Title: Atp5f1d (ATP synthase F(1) complex subunit delta, mitochondrial), Mus musculus (entries 1 to 239 of 478)

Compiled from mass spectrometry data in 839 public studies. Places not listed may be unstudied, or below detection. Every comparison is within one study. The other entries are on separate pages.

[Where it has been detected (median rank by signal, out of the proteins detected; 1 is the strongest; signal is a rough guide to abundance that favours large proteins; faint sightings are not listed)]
  trachea: #13 of 1300 (1 study)
  intestinal epithelial cells: #32 of 7300 (1 study)
  kidney tubules: #39 of 6100 (2 studies, 19 to 59)
  circle of Willis: #32 of 4000 (1 study)
  liver-recruited macrophages: #62 of 4600 (1 study)
  right ventricle: #65 of 4800 (4 studies, 36 to 270)
  cardiac outflow tract: #92 of 6200 (1 study)
  intestine: #110 of 7600 (3 studies, 100 to 790)
  hippocampal CA pyramidal cell layer: #87 of 3800 (1 study)
  left ventricle: #100 of 4700 (6 studies, 36 to 360)
  splenic red pulp macrophages: #120 of 6400 (1 study)
  C2C12 myotubes: #95 of 3800 (3 studies, 45 to 190)
  dentate gyrus granule cell layer: #110 of 3700 (1 study)
  peritoneal macrophages: #160 of 6800 (1 study)
  3T3-L1 adipocytes: #94 of 2200 (1 study)
  heart: #120 of 3400 (37 studies, middle half 56 to 210)
  Renca cells: #63 of 920 (1 study)
  renal proximal tubule cells: #94 of 2000 (1 study)
  stomach: #200 of 7700 (3 studies, 100 to 340)
  mast cells: #190 of 6600 (1 study)
  hepatocytes: #170 of 5300 (4 studies, 30 to 1400)
  Pfa1 cells: #160 of 4100 (1 study)
  MIN6 cells: #230 of 8300 (1 study)
  hematopoietic progenitor cells: #200 of 6600 (1 study)
  large intestine: #220 of 7300 (1 study)
  heart infarct border zone: #140 of 2900 (1 study)
  hypothalamus: #190 of 5000 (8 studies, middle half 160 to 290)
  cecal submucosal edema: #120 of 2100 (1 study)
  soleus muscle: #160 of 3500 (8 studies, middle half 120 to 240)
  muscle-tendon junction: #160 of 3400 (1 study)
  gonadal white adipocytes: #250 of 7600 (1 study)
  pancreatic cancer cells: #240 of 7100 (1 study)
  gastrocnemius muscle: #150 of 2700 (7 studies, 62 to 980)
  subcutaneous white adipose tissue: #230 of 6100 (3 studies, 190 to 270)
  Purkinje cells: #150 of 2600 (1 study)
  dorsal root ganglion: #270 of 7900 (3 studies, 130 to 840)
  gonadal adipose tissue: #240 of 6400 (1 study)
  astrocytes: #250 of 6800 (2 studies, 140 to 370)
  abscess interface (Mus musculus with Staphylococcus aureus): #150 of 2200 (1 study)
  spinal cord: #180 of 3300 (6 studies, 110 to 680)
  granulosa cells: #180 of 3200 (1 study)
  cerebellum: #200 of 3600 (11 studies, middle half 140 to 330)
  sciatic nerve: #260 of 6400 (5 studies, 190 to 2000)
  small intestine: #250 of 6000 (2 studies, 200 to 310)
  colon enterocytes: #130 of 1500 (1 study)
  Hoxb8 progenitor cells: #230 of 4800 (1 study)
  thymus: #300 of 7800 (3 studies, 280 to 500)
  kidney: #240 of 4800 (26 studies, middle half 130 to 310)
  skeletal muscle: #200 of 3200 (17 studies, middle half 92 to 410)
  heart left ventricle: #180 of 2500 (6 studies, 51 to 590)
  brain endothelial cells: #250 of 4300 (5 studies, 80 to 450)
  gastric epithelial cells: #250 of 4400 (1 study)
  colon absorptive progenitor cells: #160 of 1600 (1 study)
  BMA3.1A7 cells: #290 of 5500 (1 study)
  hippocampal neurons: #340 of 7300 (2 studies, 160 to 520)
  extensor digitorum longus muscle: #230 of 3400 (2 studies, 130 to 330)
  dentate gyrus: #250 of 3800 (2 studies, 89 to 410)
  skeletal muscle fibers: #140 of 1200 (2 studies, 130 to 160)
  tendon: #240 of 3600 (1 study)
  GT1-7 cells: #250 of 3700 (1 study)
  Hoxb8-derived neutrophils: #260 of 3900 (1 study)
  small intestine epithelium: #270 of 4200 (2 studies, 88 to 460)
  kidney glomerulus: #400 of 8800 (1 study)
  retina: #280 of 4500 (12 studies, middle half 170 to 750)
  microglia: #320 of 5600 (10 studies, middle half 260 to 510)
  IMG microglial cells: #380 of 7700 (2 studies, 320 to 430)
  glomerulus: #280 of 4200 (5 studies, 70 to 730)
  spleen: #390 of 7800 (8 studies, middle half 330 to 700)
  marginal zone B cells: #320 of 4900 (1 study)
  kidney cortex: #190 of 1700 (2 studies, 150 to 230)
  splenic marginal zone B cells: #320 of 4900 (1 study)
  paw skin: #380 of 6900 (2 studies, 350 to 420)
  embryonic cerebral cortex: #370 of 6200 (2 studies, 150 to 580)
  cortical cultures (Mus musculus with Human alphaherpesvirus 1): #300 of 4100 (1 study)
  cerebral cortex: #330 of 4800 (14 studies, middle half 250 to 1400)
  calvarial osteoblasts: #330 of 4800 (1 study)
  colon crypt stem cells: #190 of 1600 (1 study)
  intestinal organoids: #320 of 4600 (3 studies, 300 to 540)
  Hepa 1-6 cells: #420 of 7800 (1 study)
  pancreatic islets: #360 of 5500 (7 studies, 190 to 1000)
  colon secretory progenitor cells: #160 of 1100 (1 study)
  prostate: #270 of 3100 (2 studies, 210 to 340)
  liver: #330 of 4500 (88 studies, middle half 200 to 610)
  corpus callosum: #350 of 5100 (2 studies, 150 to 560)
  Neuro-2a cells: #370 of 5200 (4 studies, 56 to 440)
  ovary: #420 of 6900 (2 studies, 290 to 560)
  striatum: #350 of 4600 (10 studies, middle half 220 to 470)
  neuroblastoma tumor: #480 of 8200 (2 studies, 400 to 560)
  adipose tissue: #430 of 6500 (1 study)
  CD4+ T cells: #420 of 6100 (9 studies, middle half 310 to 650)
  olfactory bulb: #330 of 3600 (3 studies, 140 to 420)
  brainstem: #320 of 3300 (1 study)
  tibialis anterior muscle: #240 of 1900 (4 studies, 190 to 810)
  cortical neurons: #390 of 4900 (9 studies, middle half 190 to 800)
  kidney abscess (Mus musculus with Staphylococcus aureus): #260 of 2100 (1 study)
  diaphragm: #440 of 6100 (1 study)
  quadriceps muscle: #320 of 3100 (3 studies, 150 to 950)
  cortical cultures: #300 of 2700 (2 studies, 280 to 310)
  mixed forebrain culture: #330 of 3300 (1 study)
  rectus femoris muscle: #300 of 2700 (1 study)
  primary neurons: #410 of 5000 (2 studies, 260 to 560)
  spinal cord macrophages: #530 of 8400 (1 study)
  forebrain: #410 of 4700 (2 studies, 340 to 470)
  hematopoietic stem cells: #420 of 5100 (2 studies, 31 to 820)
  sperm: #390 of 4200 (3 studies, 95 to 1400)
  brain: #410 of 4700 (42 studies, middle half 220 to 1000)
  cortical neurons (Mus musculus with West Nile virus): #430 of 4800 (1 study)
  bone marrow-derived macrophages (Mus musculus with Mycobacterium avium): #280 of 2100 (1 study)
  caudate putamen: #240 of 1500 (1 study)
  hippocampus: #410 of 4100 (42 studies, middle half 250 to 700)
  J774A.1 cells: #490 of 5900 (1 study)
  back skin: #390 of 3600 (1 study)
  Y1 cells: #380 of 3400 (1 study)
  fetal liver HSPCs: #400 of 3800 (1 study)
  C2C12 cells: #510 of 6100 (2 studies, 500 to 520)
  bone marrow-derived dendritic cells: #350 of 2900 (2 studies, 310 to 390)
  RAW264.7 cells: #410 of 3800 (6 studies, 110 to 1100)
  Hoxb8-derived macrophages: #470 of 5100 (2 studies, 370 to 580)
  BV-2 cells: #510 of 6000 (5 studies, 370 to 1700)
  RIL-175 cells: #290 of 1900 (1 study)
  cardiomyocytes: #270 of 1600 (4 studies, 51 to 340)
  Paneth cells: #460 of 4600 (1 study)
  AML12 cells: #520 of 5600 (2 studies, 480 to 560)
  aorta: #360 of 2800 (6 studies, 240 to 690)
  pancreatic beta cells: #360 of 2700 (2 studies, 210 to 510)
  primary myoblasts: #500 of 5000 (2 studies, 400 to 600)
  frontal cortex: #460 of 4200 (3 studies, 290 to 870)
  bone marrow: #360 of 2500 (3 studies, 240 to 410)
  lung: #540 of 5800 (17 studies, middle half 340 to 880)
  brown adipose tissue: #440 of 3800 (10 studies, middle half 270 to 540)
  right atrium: #530 of 5500 (2 studies, 500 to 570)
  cortex: #360 of 2500 (5 studies, 140 to 770)
  pelvis: #560 of 6100 (1 study)
  femur: #440 of 3700 (2 studies, 350 to 540)
  bone marrow-derived dendritic cells (Mus musculus with Murine coronavirus): #370 of 2600 (1 study)
  embryonic fibroblasts: #520 of 5000 (25 studies, middle half 380 to 1600)
  Pfa1 embryonic fibroblasts: #320 of 1900 (1 study)
  muscle stem cells: #570 of 5900 (2 studies, 550 to 590)
  left atrium: #540 of 5300 (2 studies, 420 to 670)
  ileum (Mus musculus with Schistosoma mansoni): #240 of 1100 (1 study)
  colon tuft cells: #220 of 830 (1 study)
  neural retina: #590 of 6200 (2 studies, 490 to 690)
  pancreatic epithelial cells: #560 of 5400 (1 study)
  Paneth cells (Mus musculus with Salmonella enterica): #510 of 4600 (1 study)
  medial forebrain bundle: #300 of 1500 (1 study)
  CD8+ T cells: #620 of 6500 (15 studies, middle half 310 to 740)
  triceps brachii muscle: #350 of 2000 (1 study)
  small cell lung cancer cells: #620 of 5700 (1 study)
  colon: #480 of 3400 (11 studies, middle half 280 to 580)
  peritoneal mast cells: #560 of 4700 (1 study)
  cecum: #540 of 4200 (1 study)
  nucleus accumbens: #340 of 1700 (4 studies, 120 to 480)
  T cells: #600 of 5100 (4 studies, 470 to 1400)
  lung adenocarcinoma cells: #620 of 5500 (1 study)
  oocytes: #380 of 2000 (7 studies, 230 to 1100)
  osteoclasts: #500 of 3400 (1 study)
  reprogrammed hepatocytes: #530 of 3800 (1 study)
  forearm bone: #700 of 6400 (1 study)
  leukemia stem cells: #680 of 6100 (2 studies, 450 to 910)
  peritoneal exudate cells: #610 of 4700 (1 study)
  primary hepatocytes: #640 of 4900 (2 studies, 20 to 1200)
  motor cortex: #420 of 2100 (1 study)
  immortalized bone marrow-derived macrophages: #610 of 4400 (5 studies, 110 to 700)
  MPC3 cells: #470 of 2500 (1 study)
  lineage-negative bone marrow cells: #590 of 4000 (1 study)
  bEnd.3 cells: #680 of 5300 (2 studies, 380 to 980)
  macrophages: #690 of 5500 (2 studies, 650 to 730)
  blastocyst: #600 of 4200 (5 studies, 130 to 780)
  pancreas: #780 of 7000 (3 studies, 190 to 1200)
  LSK hematopoietic stem and progenitor cells: #370 of 1500 (1 study)
  skin: #490 of 2600 (4 studies, 280 to 1600)
  testis: #810 of 7200 (5 studies, 690 to 1200)
  muscle: #450 of 2200 (2 studies, 340 to 560)
  kidney (Mus musculus with Mouse kidney parvovirus): #440 of 2100 (1 study)
  MutuDC cells: #790 of 6400 (1 study)
  inhibitory forebrain neurons: #600 of 3800 (1 study)
  kidney medullary cells: #650 of 4200 (1 study)
  blood progenitor cells: #910 of 8300 (1 study)
  alveolar macrophages: #640 of 4000 (1 study)
  small mesenteric artery: #340 of 1100 (1 study)
  iKras PDAC cells: #740 of 5100 (1 study)
  EpH4 cells: #440 of 1800 (1 study)
  oocytes and preimplantation embryos: #540 of 2600 (1 study)
  jejunum: #790 of 5400 (3 studies, 180 to 1100)
  Ba/F3 cells: #770 of 4900 (3 studies, 740 to 1500)
  cancer-associated fibroblasts: #830 of 5500 (1 study)
  neural stem cells: #710 of 4000 (3 studies, 500 to 790)
  bone marrow pro/pre-B cells: #730 of 4200 (1 study)
  ileum: #680 of 3600 (2 studies, 230 to 1100)
  cortical GFP-negative cells: #720 of 3900 (2 studies, 640 to 790)
  preosteoclasts: #880 of 5600 (1 study)
  cochlea: #460 of 1500 (1 study)
  colon epithelium (Mus musculus with Citrobacter rodentium): #970 of 6300 (1 study)
  morula: #620 of 2400 (4 studies, 280 to 680)
  colon epithelial cells: #860 of 4700 (5 studies, 220 to 3600)
  pre-B cells: #690 of 3000 (2 studies, 590 to 800)
  round spermatids: #1000 of 6100 (2 studies, 530 to 1500)
  cultured microglia: #1100 of 7000 (1 study)
  bone marrow-derived macrophages: #920 of 5100 (9 studies, middle half 300 to 1500)
  splenic CD4+ T cells: #540 of 1700 (1 study)
  colonic mucus: #510 of 1500 (1 study)
  embryonic stem cells: #960 of 5000 (24 studies, middle half 360 to 1200)
  cortical projection neurons: #510 of 1400 (1 study)
  neural progenitor cells: #660 of 2400 (3 studies, 480 to 1200)
  8-cell embryo: #680 of 2400 (3 studies, 670 to 750)
  NIH-3T3 cells: #940 of 4600 (8 studies, middle half 570 to 1100)
  distal colon: #1100 of 6000 (1 study)
  embryo: #1000 of 5400 (2 studies, 820 to 1200)
  proximal colon: #1100 of 5900 (1 study)
  cortico-hippocampal neurons: #870 of 3800 (1 study)
  mIMCD-3 cells: #960 of 4700 (1 study)
  calvaria: #950 of 4600 (1 study)
  ventral mesencephalon: #540 of 1500 (1 study)
  thalamus: #1000 of 5200 (2 studies, 230 to 1800)
  late 1-cell embryo: #1000 of 5200 (2 studies, 700 to 1400)
  pluripotent stem cells: #1200 of 7000 (1 study)
  hippocampal graft (Homo sapiens with Mus musculus): #1300 of 7600 (1 study)
  activated T cells: #690 of 2300 (1 study)
  naive CD4+ T cells: #810 of 3100 (1 study)
  flexor digitorum brevis muscle: #600 of 1700 (1 study)
  late 2-cell embryo: #1100 of 5200 (2 studies, 650 to 1500)
  spleen T cells: #860 of 3300 (1 study)
  cytotoxic T cells: #1200 of 6600 (5 studies, 790 to 1500)
  MC3T3 cells: #330 of 480 (1 study)
  metaphase II oocytes: #610 of 1600 (1 study)
  bone marrow inflammatory monocytes: #1200 of 6700 (1 study)
  LM3 cells: #1100 of 5800 (1 study)
  germinal vesicle oocytes: #940 of 3800 (2 studies, 710 to 1200)
  hepatoma cells: #1400 of 8600 (1 study)
  cortical thymic epithelial cells: #840 of 2900 (1 study)
  full-grown oocytes: #730 of 2200 (1 study)
  MII oocytes: #1100 of 5200 (3 studies, 700 to 1700)
  gastruloids: #1100 of 5000 (1 study)
  mesangial cells: #960 of 3500 (1 study)
  Th2 cells: #1400 of 7100 (1 study)
  suprachiasmatic nucleus: #630 of 1500 (1 study)
  RAW264.7 cells (Mus musculus with Streptococcus suis): #880 of 2800 (1 study)
  intestinal crypts: #1000 of 3800 (2 studies, 49 to 2000)
  cardiac endothelial cells: #770 of 2100 (1 study)